## smpB (SsrA-binding protein) in Zymomonas mobilis

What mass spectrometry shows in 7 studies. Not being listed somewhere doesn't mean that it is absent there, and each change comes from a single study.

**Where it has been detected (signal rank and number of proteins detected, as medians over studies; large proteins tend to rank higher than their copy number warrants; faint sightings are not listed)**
  cultured cells	no. 820 of 1500 (7 studies, 460 to 910)

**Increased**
  extracellular fraction (culture supernatant) of Zymomonas mobilis ZM4 expressing Caulobacter crescentus glycosyl hydrolase GH3; cellobiose-adapted growth vs glucose growth: 1.7x (n=3)
  extracellular fraction (culture supernatant) of Zymomonas mobilis ZM4 expressing Caulobacter crescentus glycosyl hydrolase GH3; sucrose-adapted growth vs glucose growth: 1.7x (n=3)
  Zymomonas mobilis ZM4 cells grown in rich medium with glucose; aerobic vs anaerobic growth, rich medium, growth phase: 1.8x (n=3)
  Zymomonas mobilis ZM4 cells grown in rich medium with glucose; aerobic vs anaerobic growth, rich medium, stationary phase: 1.7x (n=3)